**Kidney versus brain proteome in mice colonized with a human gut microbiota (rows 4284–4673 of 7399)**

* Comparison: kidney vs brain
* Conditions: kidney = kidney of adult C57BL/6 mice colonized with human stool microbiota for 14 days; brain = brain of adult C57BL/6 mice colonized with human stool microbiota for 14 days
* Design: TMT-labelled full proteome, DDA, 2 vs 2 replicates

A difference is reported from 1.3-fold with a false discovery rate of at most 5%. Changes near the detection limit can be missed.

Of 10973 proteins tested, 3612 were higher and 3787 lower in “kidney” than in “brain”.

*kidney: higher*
gene	description	fold	replicates agreeing
Niban2	Protein Niban 2	1.7x	2/2
Lgals4	Galectin-4	1.7x	2/2
Copb1	Coatomer subunit beta	1.7x	2/2
Golga4	Golgin subfamily A member 4	1.7x	2/2
Znf503	Zinc finger protein 503	1.7x	2/2
Unc93b1	Protein unc-93 homolog B1	1.7x	2/2
Arsb	Arylsulfatase B	1.7x	2/2
Naa16	N-alpha-acetyltransferase 16, NatA auxiliary subunit	1.7x	2/2
Spn	Leukosialin	1.7x	2/2
Rfc4	Replication factor C subunit 4	1.7x	2/2
Tango2	Transport and Golgi organization 2 homolog	1.7x	2/2
Plpp1	Phospholipid phosphatase 1	1.7x	2/2
Albfm1	Albumin superfamily member 1	1.7x	2/2
Myo19	Unconventional myosin-XIX	1.7x	2/2
Slc30a6	Zinc transporter 6	1.7x	2/2
Sdhaf2	Succinate dehydrogenase assembly factor 2, mitochondrial	1.7x	2/2
Adam17	Disintegrin and metalloproteinase domain-containing protein 17	1.7x	2/2
Mettl15	12S rRNA N(4)-cytidine methyltransferase METTL15	1.7x	2/2
B3galt5	Beta-1,3-galactosyltransferase 5	1.7x	2/2
Tfam	Transcription factor A, mitochondrial	1.7x	2/2
Grsf1	G-rich sequence factor 1	1.7x	2/2
Pals1	Protein PALS1	1.7x	2/2
Col5a1	Collagen alpha-1(V) chain	1.7x	2/2
Pnpla7	Patatin-like phospholipase domain-containing protein 7	1.7x	2/2
Serf2	Small EDRK-rich factor 2	1.7x	2/2
Trip11	Thyroid hormone receptor interactor 11	1.7x	2/2
Sel1l3	Protein sel-1 homolog 3	1.7x	2/2
Nr2f6	Nuclear receptor subfamily 2 group F member 6	1.7x	2/2
Slc5a3	Sodium/myo-inositol cotransporter	1.7x	2/2
Carnmt1	Carnosine N-methyltransferase	1.7x	2/2
Tmem53	Transmembrane protein 53	1.7x	2/2
Vmac	Vimentin-type intermediate filament-associated coiled-coil protein	1.7x	2/2
Ndufab1	Acyl carrier protein, mitochondrial	1.7x	2/2
Zyx	Zyxin	1.7x	2/2
Scamp2	Secretory carrier-associated membrane protein 2	1.7x	2/2
Hmgn1	Non-histone chromosomal protein HMG-14	1.7x	2/2
Fam83g	Protein FAM83G	1.7x	2/2
Dhrs7b	Dehydrogenase/reductase SDR family member 7B	1.7x	2/2
Mns1	Meiosis-specific nuclear structural protein 1	1.7x	2/2
Slc25a37	Mitoferrin-1	1.7x	2/2
Oxa1l	Mitochondrial inner membrane protein OXA1L	1.7x	2/2
Ftl1	Ferritin light chain 1	1.7x	2/2
Dhrs11	Dehydrogenase/reductase SDR family member 11	1.7x	2/2
Xdh	Xanthine dehydrogenase/oxidase	1.7x	2/2
Ngp	Neutrophilic granule protein	1.7x	2/2
Zkscan3	Zinc finger protein with KRAB and SCAN domains 3	1.7x	2/2
Parp4	Protein mono-ADP-ribosyltransferase PARP4	1.7x	2/2
Mrpl4	Large ribosomal subunit protein uL4m	1.7x	2/2
Txndc11	Thioredoxin domain-containing protein 11	1.7x	2/2
Bud23	18S rRNA (guanine-N(7))-methyltransferase	1.7x	2/2
Rpl12	Large ribosomal subunit protein uL11	1.7x	2/2
Rpl17	Large ribosomal subunit protein uL22	1.7x	2/2
Creld2	Protein disulfide isomerase Creld2	1.7x	2/2
Ptpro	Receptor-type tyrosine-protein phosphatase O	1.7x	2/2
Dnajc2	DnaJ homolog subfamily C member 2	1.7x	2/2
Marveld2	MARVEL domain-containing protein 2	1.7x	2/2
Shc1	SHC-transforming protein 1	1.7x	2/2
Fcgr4	Low affinity immunoglobulin gamma Fc region receptor III-A	1.7x	2/2
Tfap2b	Transcription factor AP-2-beta	1.7x	2/2
Natd1	Protein NATD1	1.7x	2/2
Dach1	Dachshund homolog 1	1.7x	2/2
Frmd4b	FERM domain-containing protein 4B	1.7x	2/2
Clic3	Chloride intracellular channel protein 3	1.7x	2/2
Usp16	Ubiquitin carboxyl-terminal hydrolase 16	1.7x	2/2
Vrk2	Serine/threonine-protein kinase VRK2	1.7x	2/2
Afap1	Actin filament-associated protein 1	1.7x	2/2
Usp10	Ubiquitin carboxyl-terminal hydrolase 10	1.7x	2/2
Prodh2	Hydroxyproline dehydrogenase	1.7x	2/2
Pnpla6	Patatin-like phospholipase domain-containing protein 6	1.7x	2/2
Haus3	HAUS augmin-like complex subunit 3	1.7x	2/2
Tulp3	Tubby-related protein 3	1.7x	2/2
Setd6	N-lysine methyltransferase SETD6	1.7x	2/2
Mob1b	MOB kinase activator 1B	1.7x	2/2
Tspan9	Tetraspanin-9	1.7x	2/2
Zhx3	Zinc fingers and homeoboxes protein 3	1.7x	2/2
Fasn	Fatty acid synthase	1.7x	2/2
Ash1l	Histone-lysine N-methyltransferase ASH1L	1.7x	2/2
Tst	Thiosulfate sulfurtransferase	1.7x	2/2
Ncln	BOS complex subunit NCLN	1.7x	2/2
Epha1	Ephrin type-A receptor 1	1.7x	2/2
Pigh	Phosphatidylinositol N-acetylglucosaminyltransferase subunit H	1.7x	2/2
Eif2ak1	Eukaryotic translation initiation factor 2-alpha kinase 1	1.7x	2/2
Rpl38	Large ribosomal subunit protein eL38	1.7x	2/2
Gnai3	Guanine nucleotide-binding protein G(i) subunit alpha-3	1.7x	2/2
Fam25a	Protein FAM25A	1.7x	2/2
Rxra	Retinoic acid receptor RXR-alpha	1.7x	2/2
Ugt2b1	UDP-glucuronosyltransferase	1.7x	2/2
Mrps31	Small ribosomal subunit protein mS31	1.7x	2/2
Derl2	Derlin-2	1.7x	2/2
Hus1	Checkpoint protein HUS1	1.7x	2/2
Slc11a2	Natural resistance-associated macrophage protein 2	1.7x	2/2
Rsad2	S-adenosylmethionine-dependent nucleotide dehydratase RSAD2	1.7x	2/2
Arl4a	ADP-ribosylation factor-like protein 4A	1.7x	2/2
Mtx1	Metaxin-1	1.7x	2/2
Slc35g1	Solute carrier family 35 member G1	1.7x	2/2
Fmo5	Flavin-containing monooxygenase 5	1.7x	2/2
Nadk	NAD kinase	1.7x	2/2
Plod3	Multifunctional procollagen lysine hydroxylase and glycosyltransferase LH3	1.7x	2/2
Plbd1	Phospholipase B-like 1	1.7x	2/2
Nubp2	Cytosolic Fe-S cluster assembly factor NUBP2	1.7x	2/2
Lias	Lipoyl synthase, mitochondrial	1.7x	2/2
Nod1	Nucleotide-binding oligomerization domain-containing protein 1	1.7x	2/2
Cyb5r3	NADH-cytochrome b5 reductase 3	1.7x	2/2
Chchd4	Mitochondrial intermembrane space import and assembly protein 40	1.7x	2/2
Lims2	LIM and senescent cell antigen-like-containing domain protein 2	1.7x	2/2
Atpaf2	ATP synthase mitochondrial F1 complex assembly factor 2	1.7x	2/2
Eral1	GTPase Era, mitochondrial	1.7x	2/2
Twnk	Twinkle mtDNA helicase	1.7x	2/2
Tbc1d8b	TBC1 domain family member 8B	1.7x	2/2
Ninl	Ninein-like protein	1.7x	2/2
Eya3	Protein phosphatase EYA3	1.7x	2/2
Dsp	Desmoplakin	1.7x	2/2
Mcat	Malonyl-CoA-acyl carrier protein transacylase, mitochondrial	1.7x	2/2
Shroom4	Protein Shroom4	1.7x	2/2
Dnaaf5	Dynein axonemal assembly factor 5	1.7x	2/2
Plxdc2	Plexin domain-containing protein 2	1.7x	2/2
Arl6ip6	ADP-ribosylation factor-like protein 6-interacting protein 6	1.7x	2/2
Trps1	Zinc finger transcription factor Trps1	1.7x	2/2
Rps7	Small ribosomal subunit protein eS7	1.7x	2/2
Rps13	Small ribosomal subunit protein uS15	1.7x	2/2
Sec24d	Sec24-related gene family, member D (S. cerevisiae)	1.7x	2/2
Osbpl9	Oxysterol-binding protein-related protein 9	1.7x	2/2
Gbp6	Guanylate-binding protein 6	1.7x	2/2
Ostc	Oligosaccharyltransferase complex subunit OSTC	1.7x	2/2
Tmem208	Transmembrane protein 208	1.7x	2/2
Akap13	A-kinase anchor protein 13	1.7x	2/2
Tatdn1	Deoxyribonuclease TATDN1	1.7x	2/2
Memo1	Protein MEMO1	1.7x	2/2
Rps11	Small ribosomal subunit protein uS17	1.7x	2/2
Tmem143	Transmembrane protein 143	1.7x	2/2
Cyp2j6	Cytochrome P450 2J6	1.7x	2/2
Pgm3	Phosphoacetylglucosamine mutase	1.7x	2/2
Npm3	Nucleoplasmin-3	1.7x	2/2
Acp5	Tartrate-resistant acid phosphatase type 5	1.7x	2/2
Dennd2b	DENN domain-containing protein 2B	1.7x	2/2
QNG1	Queuosine 5'-phosphate N-glycosylase/hydrolase	1.7x	2/2
Pard6b	Partitioning defective 6 homolog beta	1.7x	2/2
Ankzf1	tRNA endonuclease ANKZF1	1.7x	2/2
Tsfm	Elongation factor Ts, mitochondrial	1.7x	2/2
Pts	6-pyruvoyl tetrahydrobiopterin synthase	1.7x	2/2
Bcl7c	B-cell CLL/lymphoma 7 protein family member C	1.7x	2/2
Colgalt2	Procollagen galactosyltransferase 2	1.7x	2/2
Rnf149	E3 ubiquitin-protein ligase RNF149	1.7x	2/2
Ushbp1	Harmonin-binding protein USHBP1	1.7x	2/2
Rgs18	Regulator of G-protein signaling 18	1.7x	2/2
Tor1aip1	Torsin-1A-interacting protein 1	1.7x	2/2
Hnrnpf	Heterogeneous nuclear ribonucleoprotein F	1.7x	2/2
Cxxc1	CXXC-type zinc finger protein 1	1.7x	2/2
Pdia6	Protein disulfide-isomerase A6	1.7x	2/2
Ptprb	Receptor-type tyrosine-protein phosphatase beta	1.7x	2/2
Pgd	6-phosphogluconate dehydrogenase, decarboxylating	1.7x	2/2
Lsr	Lipolysis-stimulated lipoprotein receptor	1.7x	2/2
Edem2	ER degradation-enhancing alpha-mannosidase-like protein 2	1.7x	2/2
Nhsl3	NHS-like protein 3	1.7x	2/2
Nceh1	Neutral cholesterol ester hydrolase 1	1.7x	2/2
Whr1	Winged helix repair factor 1	1.7x	2/2
Dpyd	Dihydropyrimidine dehydrogenase [NADP(+)]	1.7x	2/2
Ncf4	Neutrophil cytosol factor 4	1.7x	2/2
Qars1	Glutamine--tRNA ligase	1.7x	2/2
Myl9	Myosin regulatory light polypeptide 9	1.7x	2/2
Dennd2d	DENN domain-containing protein 2D	1.7x	2/2
Lmo7	LIM domain only 7	1.7x	2/2
Tbc1d10a	TBC1 domain family member 10A	1.7x	2/2
Tmem223	Transmembrane protein 223	1.7x	2/2
Slc10a5	Sodium/bile acid cotransporter 5	1.7x	2/2
Ebf3	Transcription factor COE3	1.7x	2/2
Kctd12b	Potassium channel tetramerisation domain-containing 12b	1.7x	2/2
Isoc1	Isochorismatase domain-containing protein 1	1.7x	2/2
Gm50478	Predicted gene, 50478	1.7x	2/2
Sh3d19	SH3 domain-containing protein 19	1.7x	2/2
Ndufs3	NADH dehydrogenase [ubiquinone] iron-sulfur protein 3, mitochondrial	1.7x	2/2
Galk1	Galactokinase	1.7x	2/2
Cox7c	Cytochrome c oxidase subunit 7C, mitochondrial	1.7x	2/2
Cavin3	Caveolae-associated protein 3	1.7x	2/2
Rps9	Small ribosomal subunit protein uS4	1.7x	2/2
Pus1	Pseudouridylate synthase 1 homolog	1.7x	2/2
Mlxipl	Carbohydrate-responsive element-binding protein	1.7x	2/2
Rpl37	Large ribosomal subunit protein eL37	1.7x	2/2
Igkv13-84	Immunoglobulin kappa chain variable 13-84	1.7x	2/2
Nadk2	NAD kinase 2, mitochondrial	1.7x	2/2
Dcaf8	DDB1- and CUL4-associated factor 8	1.6x	2/2
Irf3	Interferon regulatory factor 3	1.6x	2/2
Bccip	BRCA2 and CDKN1A-interacting protein	1.6x	2/2
Mrm2	rRNA methyltransferase 2, mitochondrial	1.6x	2/2
Gfpt1	Glutamine--fructose-6-phosphate aminotransferase [isomerizing] 1	1.6x	2/2
Timmdc1	Complex I assembly factor TIMMDC1, mitochondrial	1.6x	2/2
Yipf3	Protein YIPF3	1.6x	2/2
Rrad	GTP-binding protein RAD	1.6x	2/2
Tbc1d2b	TBC1 domain family member 2B	1.6x	2/2
Rcc1l	RCC1-like G exchanging factor-like protein	1.6x	2/2
Rack1	Small ribosomal subunit protein RACK1	1.6x	2/2
Eif2a	Eukaryotic translation initiation factor 2A	1.6x	2/2
Fas	Tumor necrosis factor receptor superfamily member 6	1.6x	2/2
Ppp2r3c	Serine/threonine-protein phosphatase 2A regulatory subunit B'' subunit gamma	1.6x	2/2
Mup3	Major urinary protein 3	1.6x	2/2

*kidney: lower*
gene	protein name	fold	replicates agreeing
Slc16a3	Monocarboxylate transporter 4	2.1x	2/2
Slc45a1	Proton-associated sugar transporter A	2x	2/2
Qki	KH domain-containing RNA-binding protein QKI	2x	2/2
Ift22	Intraflagellar transport protein 22 homolog	2x	2/2
Map4	Microtubule-associated protein 4	2x	2/2
Dctn5	Dynactin subunit 5	2x	2/2
Tsc22d3	TSC22 domain family protein 3	2x	2/2
Ppip5k1	Inositol hexakisphosphate and diphosphoinositol-pentakisphosphate kinase 1	2x	2/2
Agfg2	Arf-GAP domain and FG repeat-containing protein 2	2x	2/2
Eps15l1	Epidermal growth factor receptor substrate 15-like 1	2x	2/2
Armcx4	Armadillo repeat-containing, X-linked 4	2x	2/2
Cptp	Ceramide-1-phosphate transfer protein	2x	2/2
Rab10	Ras-related protein Rab-10	2x	2/2
Borcs5	BLOC-1-related complex subunit 5	2x	2/2
Csnk1g2	Casein kinase I isoform gamma-2	2x	2/2
Dgkq	Diacylglycerol kinase theta	2x	2/2
Daam2	Disheveled-associated activator of morphogenesis 2	2x	2/2
Tmx2	Thioredoxin-related transmembrane protein 2	2x	2/2
Mapk8ip2	C-Jun-amino-terminal kinase-interacting protein 2	2x	2/2
Man1c1	alpha-1,2-Mannosidase	2x	2/2
Frmpd4	FERM and PDZ domain-containing protein 4	2x	2/2
Alg2	Alpha-1,3/1,6-mannosyltransferase ALG2	2x	2/2
Cops7b	COP9 signalosome complex subunit 7b	2x	2/2
Rala	Ras-related protein Ral-A	2x	2/2
Pik3cd	Phosphatidylinositol 4,5-bisphosphate 3-kinase catalytic subunit delta isoform	2x	2/2
Grcc10	Protein C10	2x	2/2
Smyd3	Histone-lysine N-methyltransferase SMYD3	2x	2/2
Arel1	Apoptosis-resistant E3 ubiquitin protein ligase 1	2x	2/2
Adcyap1r1	Pituitary adenylate cyclase-activating polypeptide type I receptor	2x	2/2
Nwd1	NACHT domain- and WD repeat-containing protein 1	2x	2/2
Pcyt1b	Choline-phosphate cytidylyltransferase B	2x	2/2
Mid1ip1	Mid1-interacting protein 1	2x	2/2
Klhl29	Kelch-like protein 29	2x	2/2
Acbd6	Acyl-CoA-binding domain-containing protein 6	2x	2/2
Akr1d1	Aldo-keto reductase family 1 member D1	2x	2/2
Arpc1a	Actin-related protein 2/3 complex subunit 1A	2x	2/2
Tmem67	Meckelin	2x	2/2
B4galnt4	N-acetyl-beta-glucosaminyl-glycoprotein 4-beta-N-acetylgalactosaminyltransferase 1	2x	2/2
Vamp4	Vesicle-associated membrane protein 4	2x	2/2
Epha3	Ephrin type-A receptor 3	2x	2/2
Enah	Protein enabled homolog	2x	2/2
Csnk1d	Casein kinase I isoform delta	2x	2/2
Dbnl	Drebrin-like protein	2x	2/2
Pik3ip1	Phosphoinositide-3-kinase-interacting protein 1	2x	2/2
Tmem151a	Transmembrane protein 151A	2x	2/2
Myl1	Myosin light chain 1/3, skeletal muscle isoform	2x	2/2
Sar1a	Small COPII coat GTPase SAR1A	2x	2/2
Rapgef1	Rap guanine nucleotide exchange factor (GEF) 1	2x	2/2
Arfip2	Arfaptin-2	2x	2/2
Csnk2a1	Casein kinase II subunit alpha	2x	2/2
App	Amyloid-beta precursor protein	2x	2/2
RO60	RNA-binding protein Ro60	2x	2/2
Aldh18a1	Delta-1-pyrroline-5-carboxylate synthase	2x	2/2
Agtpbp1	Cytosolic carboxypeptidase 1	2x	2/2
Ccdc149	Coiled-coil domain-containing 149	2x	2/2
Zcchc14	Zinc finger CCHC domain-containing protein 14	2x	2/2
Dctn6	Dynactin subunit 6	2x	2/2
Rps6kb1	Ribosomal protein S6 kinase beta-1	2x	2/2
Arrb2	Beta-arrestin-2	2x	2/2
Mical1	[F-actin]-monooxygenase MICAL1	2x	2/2
Robo1	Roundabout homolog 1	2x	2/2
Cacna1h	Voltage-dependent T-type calcium channel subunit alpha-1H	2x	2/2
Tubb4b	Tubulin beta-4B chain	2x	2/2
Otulinl	Inactive ubiquitin thioesterase OTULINL	2x	2/2
Plxnd1	Plexin-D1	2x	2/2
Ntaq1	Protein N-terminal glutamine amidohydrolase	2x	2/2
Smc4	Structural maintenance of chromosomes protein 4	2x	2/2
Sgsm3	Small G protein signaling modulator 3	2x	2/2
Arhgef11	Rho guanine nucleotide exchange factor (GEF) 11	2x	2/2
Flrt3	Leucine-rich repeat transmembrane protein FLRT3	2x	2/2
Rab12	Ras-related protein Rab-12	2x	2/2
Fam171a1	Family with sequence similarity 171, member A1	2x	2/2
Pgp	Glycerol-3-phosphate phosphatase	2x	2/2
Kcnh3	Voltage-gated inwardly rectifying potassium channel KCNH3	2x	2/2
Ubxn2b	UBX domain-containing protein 2B	2x	2/2
Tpm3	Tropomyosin alpha-3 chain	2x	2/2
Dynlrb1	Dynein light chain roadblock-type 1	2x	2/2
Itgam	Integrin alpha-M	2x	2/2
Vdac3	Non-selective voltage-gated ion channel VDAC3	2x	2/2
Wipf2	WAS/WASL-interacting protein family member 2	2x	2/2
Arhgap32	Rho GTPase-activating protein 32	2x	2/2
Ttc5	Tetratricopeptide repeat protein 5	2x	2/2
Scn9a	Sodium channel protein type 9 subunit alpha	2x	2/2
Acyp1	Acylphosphatase-1	2x	2/2
Map1s	Microtubule-associated protein 1S	2x	2/2
Rab28	Ras-related protein Rab-28	2x	2/2
Nudt10	Diphosphoinositol polyphosphate phosphohydrolase 3-alpha	2x	2/2
Dctn1	Dynactin subunit 1	2x	2/2
Kras	GTPase KRas	2x	2/2
Magee2	MAGE family member E2	2x	2/2
Inpp5e	Phosphatidylinositol polyphosphate 5-phosphatase type IV	2x	2/2
Nt5c3b	7-methylguanosine phosphate-specific 5'-nucleotidase	2x	2/2
Snx25	Sorting nexin-25	2x	2/2
Slc8a1	Sodium/calcium exchanger 1	2x	2/2
Samd14	Sterile alpha motif domain-containing protein 14	2x	2/2
Dctn2	Dynactin subunit 2	2x	2/2
Ankh	Mineralization regulator ANKH	2x	2/2
Phospho1	Phosphoethanolamine/phosphocholine phosphatase	2x	2/2
Ube2v1	Ubiquitin-conjugating enzyme E2 variant 1	2x	2/2
Chmp7	Charged multivesicular body protein 7	2x	2/2
Magi2	Membrane-associated guanylate kinase, WW and PDZ domain-containing protein 2	2x	2/2
Kcnt2	Potassium channel subfamily T member 2	2x	2/2
Chm	Rab proteins geranylgeranyltransferase component A 1	2x	2/2
Camta1	Calmodulin-binding transcription activator 1	2x	2/2
Map3k13	Mitogen-activated protein kinase kinase kinase 13	2x	2/2
Dcdc2	Doublecortin domain-containing protein 2	2x	2/2
Lpcat2	Lysophosphatidylcholine acyltransferase 2	2x	2/2
Oga	Protein O-GlcNAcase	2x	2/2
Cdadc1	Cytidine and dCMP deaminase domain-containing protein 1	2x	2/2
Tigar	Fructose-2,6-bisphosphatase TIGAR	2x	2/2
Kcnn2	Small conductance calcium-activated potassium channel protein 2	2x	2/2
Amz2	Archaemetzincin-2	2x	2/2
Abhd10	Palmitoyl-protein thioesterase ABHD10, mitochondrial	2x	2/2
Spon1	Spondin-1	2x	2/2
Ric8a	Chaperone Ric-8A	2x	2/2
Atg13	Autophagy-related protein 13	2x	2/2
Bag5	BAG family molecular chaperone regulator 5	2x	2/2
Tp53bp1	TP53-binding protein 1	2x	2/2
Uba1	Ubiquitin-like modifier-activating enzyme 1	2x	2/2
Glra2	Glycine receptor subunit alpha-2	2x	2/2
Snrk	SNF-related serine/threonine-protein kinase	2x	2/2
Wdr13	WD repeat-containing protein 13	2x	2/2
Spin1	Spindlin-1	2x	2/2
Mgll	Monoglyceride lipase	2x	2/2
Rabl2	Rab-like protein 2A	2x	2/2
Pcdhgc3	Protocadherin gamma C3	2x	2/2
Pcdh19	Protocadherin-19	2x	2/2
Hdac4	Histone deacetylase 4	2x	2/2
Cdk5r1	Cyclin-dependent kinase 5 activator 1	2x	2/2
Kpna1	Importin subunit alpha-5	1.9x	2/2
Arrb1	Beta-arrestin-1	1.9x	2/2
Cfl2	Cofilin-2	1.9x	2/2
Tomm34	Mitochondrial import receptor subunit TOM34	1.9x	2/2
Atp13a2	Polyamine-transporting ATPase 13A2	1.9x	2/2
Qpct	Glutaminyl-peptide cyclotransferase	1.9x	2/2
Megf8	Multiple epidermal growth factor-like domains protein 8	1.9x	2/2
Agbl4	Cytosolic carboxypeptidase 6	1.9x	2/2
Fbxo21	F-box only protein 21	1.9x	2/2
Stam	Signal transducing adapter molecule 1	1.9x	2/2
Gripap1	GRIP1-associated protein 1	1.9x	2/2
Terf2ip	Telomeric repeat-binding factor 2-interacting protein 1	1.9x	2/2
Vps50	Syndetin	1.9x	2/2
Dvl2	Segment polarity protein dishevelled homolog DVL-2	1.9x	2/2
Ube2v2	Ubiquitin-conjugating enzyme E2 variant 2	1.9x	2/2
Fhdc1	FH2 domain-containing protein 1	1.9x	2/2
Sdsl	Serine dehydratase-like	1.9x	2/2
Rab4b	Ras-related protein Rab-4B	1.9x	2/2
Elmo1	Engulfment and cell motility protein 1	1.9x	2/2
Man1a2	Mannosyl-oligosaccharide 1,2-alpha-mannosidase IB	1.9x	2/2
Ndfip2	NEDD4 family-interacting protein 2	1.9x	2/2
Mark2	Serine/threonine-protein kinase MARK2	1.9x	2/2
Usp32	Ubiquitin carboxyl-terminal hydrolase 32	1.9x	2/2
Ppp2r2d	Serine/threonine-protein phosphatase 2A 55 kDa regulatory subunit B delta isoform	1.9x	2/2
Stip1	Stress-induced-phosphoprotein 1	1.9x	2/2
Pycr1	Pyrroline-5-carboxylate reductase 1, mitochondrial	1.9x	2/2
Slc9a1	Sodium/hydrogen exchanger 1	1.9x	2/2
Rp2	Protein XRP2	1.9x	2/2
Ppp5c	Serine/threonine-protein phosphatase 5	1.9x	2/2
Fam89b	Leucine repeat adapter protein 25	1.9x	2/2
Rapgef5	Rap guanine nucleotide exchange factor 5	1.9x	2/2
Rheb	GTP-binding protein Rheb	1.9x	2/2
Stag1	Cohesin subunit SA-1	1.9x	2/2
Elp6	Elongator complex protein 6	1.9x	2/2
Tesc	Calcineurin B homologous protein 3	1.9x	2/2
Fgfr3	Fibroblast growth factor receptor 3	1.9x	2/2
Hacd3	Very-long-chain (3R)-3-hydroxyacyl-CoA dehydratase 3	1.9x	2/2
Vwa5b2	von Willebrand factor A domain-containing protein 5B2	1.9x	2/2
Tlcd4	TLC domain-containing protein 4	1.9x	2/2
Gab1	GRB2-associated-binding protein 1	1.9x	2/2
Sdcbp	Syntenin-1	1.9x	2/2
Arl15	ADP-ribosylation factor-like protein 15	1.9x	2/2
Pacs2	Phosphofurin acidic cluster sorting protein 2	1.9x	2/2
Chml	Rab proteins geranylgeranyltransferase component A 2	1.9x	2/2
Aif1	Allograft inflammatory factor 1	1.9x	2/2
Prkag2	5'-AMP-activated protein kinase subunit gamma-2	1.9x	2/2
Slc6a4	Sodium-dependent serotonin transporter	1.9x	2/2
Lbh	Protein LBH	1.9x	2/2
Phf1	PHD finger protein 1	1.9x	2/2
Ddhd2	Triacylglycerol hydrolase DDHD2	1.9x	2/2
Ski	Ski oncogene	1.9x	2/2
Elp4	Elongator complex protein 4	1.9x	2/2
Pigu	GPI-anchor transamidase component PIGU	1.9x	2/2
Sptbn1	Spectrin beta chain, non-erythrocytic 1	1.9x	2/2
Ube2n	Ubiquitin-conjugating enzyme E2 N	1.9x	2/2
Gsdme	Gasdermin-E	1.9x	2/2
Prkar1a	cAMP-dependent protein kinase type I-alpha regulatory subunit	1.9x	2/2
Zfp651	Zinc finger protein 651	1.9x	2/2
Cdk18	Cyclin-dependent kinase 18	1.9x	2/2
Lypla2	Acyl-protein thioesterase 2	1.9x	2/2
Arhgef26	Rho guanine nucleotide exchange factor (GEF) 26	1.9x	2/2
Jmy	Junction-mediating and -regulatory protein	1.9x	2/2
Ppp1r12b	Protein phosphatase 1 regulatory subunit 12B	1.9x	2/2
Gnai2	Guanine nucleotide-binding protein G(i) subunit alpha-2	1.9x	2/2
Serinc1	Serine incorporator 1	1.9x	2/2
Entpd6	Ectonucleoside triphosphate diphosphohydrolase 6	1.9x	2/2